Title: 3-Aminophenol

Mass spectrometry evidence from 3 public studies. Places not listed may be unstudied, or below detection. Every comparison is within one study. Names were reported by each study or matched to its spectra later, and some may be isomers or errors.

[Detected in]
* jejunum lumen (Homo sapiens): 1 study
* blood serum (Homo sapiens): 1 study
* urine (Homo sapiens): 1 study